Tenascin-X (TNXB) in Homo sapiens (entries 1 to 151 of 302)

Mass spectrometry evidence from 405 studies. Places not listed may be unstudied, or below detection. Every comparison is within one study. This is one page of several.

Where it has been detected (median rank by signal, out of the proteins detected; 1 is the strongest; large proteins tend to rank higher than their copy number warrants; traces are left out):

* synovial membrane	rank 9 of 7000 (1 study)
* mitral valve	rank 14 of 3000 (1 study)
* coronary artery	rank 9 of 880 (1 study)
* palmar fascia	rank 4 of 160 (1 study)
* nucleus pulposus	rank 23 of 830 (1 study)
* NP/inner annulus fibrosus	rank 28 of 990 (1 study)
* uterosacral ligament	rank 27 of 870 (1 study)
* outer annulus fibrosus	rank 37 of 1500 (1 study)
* muscle-tendon tissue	rank 54 of 3000 (1 study)
* dermis	rank 54 of 2300 (3 studies, 4 to 1600)
* tumor	rank 95 of 6200 (1 study)
* inner annulus fibrosus	rank 40 of 970 (1 study)
* lymph node perfusate	rank 50 of 1500 (1 study)
* skin dermal-epidermal junction	rank 51 of 920 (1 study)
* sural nerve	rank 54 of 920 (1 study)
* skin	rank 82 of 2000 (11 studies, middle half 34 to 150)
* kidney tubulointerstitium	rank 170 of 6800 (1 study)
* pleura	rank 160 of 5500 (1 study)
* fibroblasts	rank 140 of 4700 (2 studies, 93 to 200)
* pancreatic neuroendocrine neoplasm	rank 190 of 7000 (1 study)
* amnion	rank 100 of 2100 (1 study)
* articular cartilage superficial zone	rank 25 of 120 (1 study)
* aortic valve	rank 150 of 3800 (1 study)
* mammary gland	rank 76 of 950 (1 study)
* thoracic aorta	rank 260 of 6800 (1 study)
* lymph	rank 54 of 250 (1 study)
* annulus fibrosus	rank 39 of 100 (1 study)
* craniopharyngioma	rank 260 of 3600 (1 study)
* carotid artery	rank 210 of 2200 (1 study)
* colon submucosa/wall	rank 250 of 3000 (1 study)
* peritoneum	rank 86 of 320 (1 study)
* amniotic fluid	rank 220 of 1700 (2 studies, 210 to 220)
* visceral adipose tissue	rank 250 of 2300 (3 studies, 140 to 740)
* sonicate fluid	rank 280 of 2700 (1 study)
* breast	rank 380 of 4200 (4 studies, 67 to 550)
* nasal mucosa	rank 370 of 4000 (1 study)
* ovarian carcinoma	rank 420 of 4400 (1 study)
* lung fibroblasts on scaffold	rank 130 of 390 (1 study)
* alveolar type 2 epithelial cells	rank 350 of 2600 (1 study)
* trigeminal ganglion	rank 330 of 2300 (1 study)
* meninges	rank 390 of 2800 (2 studies, 110 to 680)
* spleen	rank 430 of 3200 (1 study)
* urine	rank 240 of 970 (13 studies, middle half 160 to 280)
* subcutaneous adipose tissue	rank 430 of 3100 (4 studies, 280 to 530)
* breast lobules	rank 230 of 900 (1 study)
* blood	rank 240 of 950 (1 study)
* right atrial appendage	rank 480 of 3900 (1 study)
* lung	rank 430 of 3100 (9 studies, middle half 190 to 490)
* femoral artery	rank 470 of 3600 (1 study)
* carotid atherosclerotic plaque	rank 430 of 3000 (2 studies, 380 to 490)
* heart left ventricle	rank 500 of 4000 (4 studies, 400 to 1500)
* breast tumor	rank 500 of 3900 (4 studies, 340 to 1200)
* interventricular septum	rank 600 of 5400 (1 study)
* adrenal gland	rank 650 of 6300 (3 studies, 310 to 720)
* articular cartilage	rank 210 of 630 (3 studies, 23 to 350)
* thyroid gland	rank 550 of 4100 (2 studies, 320 to 770)
* colon mucosa	rank 530 of 3700 (4 studies, 330 to 550)
* kidney cortex	rank 600 of 4600 (2 studies, 190 to 1000)
* urinary bladder	rank 590 of 4600 (1 study)
* left ventricle myocardium	rank 470 of 2800 (1 study)
* esophagus	rank 610 of 4600 (4 studies, 480 to 2100)
* follicular fluid	rank 220 of 590 (2 studies, 58 to 380)
* pancreatic tumor	rank 840 of 8200 (2 studies, 410 to 1300)
* surgical drain fluid	rank 390 of 1700 (1 study)
* meningioma	rank 380 of 1600 (2 studies, 330 to 430)
* kidney	rank 600 of 3900 (5 studies, 280 to 1200)
* appendix	rank 430 of 2000 (1 study)
* intestine	rank 480 of 2400 (2 studies, 310 to 660)
* drain fluid	rank 400 of 1500 (1 study)
* colon	rank 690 of 4400 (7 studies, 160 to 2400)
* adrenal medulla	rank 520 of 2400 (1 study)
* outer foreskin	rank 260 of 600 (1 study)
* kidney tubules	rank 750 of 5000 (1 study)
* blood serum	rank 240 of 450 (9 studies, middle half 180 to 280)
* blood plasma	rank 260 of 500 (22 studies, middle half 250 to 300)
* melanoma tumor	rank 620 of 2700 (1 study)
* cerebrospinal fluid	rank 330 of 780 (23 studies, middle half 210 to 410)
* gastric tumor stroma	rank 500 of 1500 (1 study)
* thyroid	rank 570 of 1900 (2 studies, 130 to 1000)
* infrarenal aorta	rank 630 of 2300 (1 study)
* melanoma	rank 1000 of 6100 (2 studies, 310 to 1700)
* pancreatic stroma	rank 590 of 2000 (1 study)
* synovial fluid	rank 300 of 490 (1 study)
* ovary	rank 650 of 2300 (1 study)
* ileum	rank 820 of 3500 (1 study)
* left ventricle	rank 1000 of 5000 (5 studies, 400 to 2600)
* paraganglioma	rank 840 of 3500 (1 study)
* arterial media	rank 380 of 670 (1 study)
* inner foreskin	rank 360 of 580 (1 study)
* fibroblastic foci	rank 670 of 2000 (2 studies, 590 to 760)
* synovial fibroblasts	rank 1200 of 6000 (1 study)
* heart	rank 920 of 3500 (4 studies, 450 to 1200)
* metastatic pancreatic ductal adenocarcinoma tumor	rank 1300 of 7000 (1 study)
* temporal artery	rank 1000 of 4200 (1 study)
* hepatic stellate cells	rank 1300 of 6400 (1 study)
* aqueous humor	rank 650 of 1500 (2 studies, 570 to 730)
* cartilage	rank 420 of 620 (1 study)
* iPSC-derived neural stem cells (Homo sapiens with Zika virus)	rank 660 of 1500 (1 study)
* bile duct	rank 900 of 2800 (2 studies, 410 to 1400)
* liver	rank 1200 of 4700 (20 studies, middle half 830 to 1800)
* cartilage chondrocytes	rank 990 of 3100 (1 study)
* stem cell-derived cardiomyocyte aggregates	rank 1100 of 4000 (1 study)
* mesenchymal stem cells	rank 1400 of 6300 (1 study)
* myocardium	rank 980 of 2800 (1 study)
* transplanted colon organoids	rank 1300 of 4700 (1 study)
* epidermis	rank 1000 of 2600 (1 study)
* anus	rank 1000 of 2600 (1 study)
* skeletal muscle	rank 980 of 2400 (13 studies, middle half 670 to 1500)
* right atrium	rank 1500 of 5200 (2 studies, 730 to 2200)
* left atrium	rank 1500 of 5300 (1 study)
* medulloblastoma tumor	rank 1900 of 8300 (1 study)
* placental villi	rank 1200 of 3200 (1 study)
* liver metastasis	rank 1800 of 7000 (1 study)
* placental villi (Homo sapiens with Zika virus)	rank 1200 of 3200 (1 study)
* medulloblastoma	rank 1900 of 7700 (2 studies, 1800 to 2100)
* lung alveoli	rank 920 of 1700 (1 study)
* tonsil	rank 1300 of 3600 (2 studies, 1100 to 1600)
* mature scar	rank 850 of 1400 (1 study)
* mural thrombus	rank 970 of 1700 (1 study)
* oral squamous cell carcinoma	rank 1600 of 4600 (1 study)
* Burkitt lymphoma tumor	rank 1700 of 4900 (1 study)
* skin fibroblasts	rank 1600 of 4100 (5 studies, 91 to 4600)
* terminal ileum	rank 960 of 1500 (1 study)
* gastric tumor tissue	rank 960 of 1500 (1 study)
* coronary artery smooth muscle cells	rank 1500 of 3800 (1 study)
* exocrine pancreas parenchyma	rank 1300 of 2500 (1 study)
* metastatic tumor	rank 1200 of 2100 (1 study)
* colon organoids	rank 2200 of 7500 (1 study)
* bile	rank 1200 of 2000 (2 studies, 1100 to 1300)
* lymph node	rank 1200 of 2000 (1 study)
* occipital artery	rank 1800 of 4200 (1 study)
* white matter	rank 2200 of 6900 (1 study)
* pancreatic β-like cell spheroids	rank 1300 of 2400 (1 study)
* iPSC-derived cardioids	rank 1900 of 4600 (1 study)
* hCMEC/D3 cells	rank 1600 of 3200 (1 study)
* jejunal mucosa	rank 2300 of 6400 (1 study)
* SCC13 cells	rank 1900 of 4400 (1 study)
* type 2 skeletal muscle fibers	rank 1300 of 1900 (1 study)
* skeletal muscle myotubes	rank 1800 of 3400 (2 studies, 1500 to 2000)
* lung tumor	rank 2300 of 5700 (4 studies, 1500 to 3300)
* skeletal muscle fibers	rank 1500 of 2400 (3 studies, 860 to 1700)
* ovarian tumor	rank 2700 of 7700 (2 studies, 790 to 4500)
* pelvis bone marrow	rank 2300 of 5500 (1 study)
* H226 cells	rank 1700 of 3100 (1 study)
* bone marrow mesenchymal stromal cells	rank 2200 of 4800 (2 studies, 1100 to 3200)
* prostate	rank 2200 of 4700 (2 studies, 640 to 3700)
* soleus muscle	rank 2200 of 4700 (2 studies, 720 to 3600)
* prefrontal cortex	rank 2900 of 8500 (1 study)
* high-grade glioma	rank 1900 of 3500 (2 studies, 1300 to 2500)
* colorectal tumor	rank 2500 of 6100 (3 studies, 1300 to 3400)
* valve interstitial cells	rank 2800 of 7600 (1 study)